== RNA-bound proteins recovered by OOPS from Escherichia coli K-12 DH5α: exponential versus lag phase ==

E. coli DH5α cultures in M9 salts with 10% LB were UV cross-linked at 254 nm at an optical density of 0.1 (lag) or 0.4 (exponential). Protein-RNA adducts were isolated from the phenol-chloroform interphase (OOPS) and quantified with TMT tags. Recovery depends on both a protein's abundance and its RNA binding.

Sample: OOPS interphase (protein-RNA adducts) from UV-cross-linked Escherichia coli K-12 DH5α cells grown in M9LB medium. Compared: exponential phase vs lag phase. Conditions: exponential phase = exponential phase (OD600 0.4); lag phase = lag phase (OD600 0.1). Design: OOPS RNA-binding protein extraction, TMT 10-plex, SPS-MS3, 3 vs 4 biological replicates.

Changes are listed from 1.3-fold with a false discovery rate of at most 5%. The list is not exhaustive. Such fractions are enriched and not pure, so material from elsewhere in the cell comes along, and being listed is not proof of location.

Of 1051 proteins tested, 122 were higher and 131 lower in “exponential phase” than in “lag phase”.

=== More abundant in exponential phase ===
gene	fold	q
grcA	4.4x	6e-05
rmf	3.8x	9e-05
aceB	3.6x	2e-05
nfo	2.9x	2e-05
aceA	2.6x	6e-05
proXp-y	2.6x	2e-05
yqjI	2.6x	0.0006
gatZ	2.5x	0.01
sodB	2.5x	0.0005
cfa	2.4x	8e-05
frdA	2.3x	0.0002
mdtF	2.3x	0.0005
alsB	2.2x	0.007
nrdD	2.2x	0.002
glnA	2.2x	0.02
clpA	2.1x	0.0001
tktB	2.1x	9e-05
sra	2x	0.004
ppiC	2x	9e-05
selA	2x	0.003
dps	2x	0.01
gcvH	2x	0.01
pflA	2x	0.0004
sucC	2x	0.0006
dhaM	1.9x	0.007
cysS	1.8x	8e-05
katE	1.8x	0.0004
msrB	1.8x	0.006
hdeB	1.8x	0.001
acnA	1.8x	0.0001
osmY	1.8x	0.004
oppF	1.7x	0.003
cpxR	1.7x	0.0006
sucD	1.7x	0.009
bfr	1.7x	0.003
pflB	1.7x	0.004
ydbK	1.7x	0.0008
yjdC	1.7x	0.001
rpoD	1.7x	0.008
cobB	1.7x	0.004
gadA	1.7x	0.02
rplQ	1.6x	0.001
mdtE	1.6x	0.004
tdh	1.6x	0.001
icd	1.6x	0.002
aspA	1.6x	0.002
sucB	1.6x	0.01
grxD	1.6x	0.005
moaB	1.6x	0.01
erpA	1.6x	0.004
feoB	1.6x	0.02
sucA	1.6x	0.007
hemN	1.5x	0.001
nuoE	1.5x	0.008
deoA	1.5x	0.004
rnr	1.5x	0.03
poxB	1.5x	0.001
ycaC	1.5x	0.004
talA	1.5x	0.004
rpoS	1.5x	0.007
nfi	1.5x	0.02
glyA	1.5x	0.003
purC	1.5x	0.001
trxA	1.5x	0.002
maoP	1.5x	0.002
amn	1.5x	0.002
oppA	1.5x	0.03
elbB	1.5x	0.02
fbaA	1.5x	0.002
thrS	1.5x	0.004
adhE	1.5x	0.01
ydcY	1.5x	0.008
mnmC	1.5x	0.01
grxC	1.5x	0.007
nuoG	1.5x	0.002
fpr	1.5x	0.01
menB	1.5x	0.005
hchA	1.4x	0.01
purA	1.4x	0.004
malZ	1.4x	0.003
ridA	1.4x	0.004
pdxH	1.4x	0.002
lipB	1.4x	0.008
gss	1.4x	0.002
narL	1.4x	0.005
yeaD	1.4x	0.03
alaC	1.4x	0.02
katG	1.4x	0.006
fabB	1.4x	0.009
yjbR	1.4x	0.009
yihD	1.4x	0.005
purM	1.4x	0.003
pckA	1.4x	0.004
acnB	1.4x	0.009
rne	1.4x	0.007
kbl	1.4x	0.004
pykA	1.4x	0.01
yaaA	1.4x	0.03
zur	1.4x	0.01
tilS	1.4x	0.02
spoT	1.4x	0.02
ychF	1.4x	0.004
otsA	1.4x	0.01
pyrI	1.4x	0.02
nei	1.4x	0.03
dcm	1.3x	0.02
yfgD	1.3x	0.01
metN	1.3x	0.04
purT	1.3x	0.01
purD	1.3x	0.01
arcA	1.3x	0.02
dhaL	1.3x	0.02
oxyR	1.3x	0.02
nagA	1.3x	0.01
pepB	1.3x	0.01
yidR	1.3x	0.03
argD	1.3x	0.03
yeaO	1.3x	0.03
dkgA	1.3x	0.02
slyD	1.3x	0.02
def	1.3x	0.04
intA	1.3x	0.04

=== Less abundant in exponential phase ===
symbol	fold	q
cspB	6.3x	0.0003
cspG	5.2x	0.001
cspA	3.5x	8e-05
fruA	3.2x	4e-05
kgtP	3.2x	8e-05
fdoG	2.7x	8e-05
fdoH	2.6x	0.001
leuA	2.4x	6e-05
livJ	2.4x	0.0006
leuC	2.3x	0.0005
bioB	2.3x	0.0003
fruB	2.3x	9e-05
adeP	2.3x	0.0004
leuD	2.2x	6e-05
ompF	2.2x	0.004
leuB	2.2x	8e-05
yncE	2.2x	0.001
trhO	2.1x	0.002
fimB	2.1x	0.0002
thrA	2.1x	0.004
sbp	2x	0.04
trpA	1.9x	0.003
secE	1.9x	0.0008
thrC	1.9x	0.0007
asnS	1.9x	0.0002
entB	1.9x	0.01
btuB	1.8x	0.0003
yafK	1.8x	0.004
ycaO	1.8x	0.004
hisA	1.8x	0.003
ygiQ	1.8x	0.02
cysN	1.7x	0.004
ybiT	1.7x	0.0005
purR	1.7x	0.009
maeA	1.7x	0.009
yibL	1.7x	0.01
tsx	1.6x	0.01
acrB	1.6x	0.002
prc	1.6x	0.002
der	1.6x	0.008
pntA	1.6x	0.0005
fepA	1.6x	0.01
cysM	1.6x	0.007
lptD	1.6x	0.0008
hisD	1.6x	0.002
aldA	1.6x	0.009
fruK	1.6x	0.001
artJ	1.6x	0.02
ppiD	1.6x	0.002
dppF	1.5x	0.01
rnb	1.5x	0.006
dacA	1.5x	0.01
rluB	1.5x	0.03
lepB	1.5x	0.002
rpsJ	1.5x	0.002
thrB	1.5x	0.03
hisG	1.5x	0.03
azoR	1.5x	0.02
cirA	1.5x	0.04
gcd	1.5x	0.002
lpoA	1.5x	0.002
secY	1.5x	0.006
ghxP	1.5x	0.05
mdoH	1.5x	0.01
rpmA	1.5x	0.002
rluC	1.5x	0.02
era	1.5x	0.01
glpK	1.5x	0.006
cysI	1.5x	0.05
dppA	1.5x	0.02
serA	1.5x	0.004
wbbJ	1.5x	0.04
efeO	1.5x	0.01
rhlE	1.5x	0.03
cysK	1.5x	0.01
hisF	1.4x	0.01
cysJ	1.4x	0.01
yidC	1.4x	0.01
efp	1.4x	0.007
solA	1.4x	0.006
pheA	1.4x	0.02
hisH	1.4x	0.006
serC	1.4x	0.008
yfgM	1.4x	0.005
yqjH	1.4x	0.02
rplU	1.4x	0.02
ftsN	1.4x	0.01
secD	1.4x	0.006
yajC	1.4x	0.006
hisI	1.4x	0.006
gdhA	1.4x	0.004
rplM	1.4x	0.004
yeiP	1.4x	0.01
aroH	1.4x	0.01
secG	1.4x	0.02
tyrA	1.4x	0.02
cysD	1.4x	0.01
dapB	1.4x	0.02
proB	1.4x	0.003
ttcA	1.4x	0.02
rnd	1.4x	0.01
rppH	1.4x	0.04
hisC	1.4x	0.01
murA	1.4x	0.005
rluD	1.4x	0.03
dadA	1.4x	0.003
wbbI	1.4x	0.02
gpmB	1.4x	0.02
rfbB	1.4x	0.006
asnB	1.4x	0.01
rapZ	1.4x	0.01
surA	1.4x	0.004
fadL	1.3x	0.03
cysH	1.3x	0.02
typA	1.3x	0.01
fiu	1.3x	0.03
ileS	1.3x	0.02
rsxC	1.3x	0.01
accC	1.3x	0.01
cspE	1.3x	0.02
rplI	1.3x	0.02
rcsD	1.3x	0.01
bamA	1.3x	0.006
acrA	1.3x	0.04
uup	1.3x	0.01
rplC	1.3x	0.01
rpsF	1.3x	0.01
tldD	1.3x	0.02
rimP	1.3x	0.04
ackA	1.3x	0.02
sppA	1.3x	0.05

Cold shock proteins fall sharply in the RNA-bound fraction as growth proceeds (CspB, CspG and CspA), as do leucine biosynthesis enzymes. GrcA, Rmf, the glyoxylate shunt enzymes AceA and AceB, Sra and Dps rise. Several of these proteins change similarly in total cell protein, so many differences likely track expression rather than altered RNA binding.